A0A287US61 – Pyruvate dehydrogenase E1 component subunit alpha in Hordeum vulgare

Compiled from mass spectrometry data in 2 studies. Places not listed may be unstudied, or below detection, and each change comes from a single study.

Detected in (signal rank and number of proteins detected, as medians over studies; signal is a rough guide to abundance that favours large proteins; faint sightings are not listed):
- root	#340 of 1900 (1 study)
- shoot	#580 of 1800 (1 study)
- root tip	#1900 of 3900 (1 study)

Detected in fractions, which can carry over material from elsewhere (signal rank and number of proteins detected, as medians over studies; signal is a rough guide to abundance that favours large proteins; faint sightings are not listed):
- root tip, chromosome-depleted fraction	#1100 of 4200 (1 study)

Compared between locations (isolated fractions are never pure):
- shoot vs root, untreated [Hordeum vulgare]: 1.8-fold lower (n=3)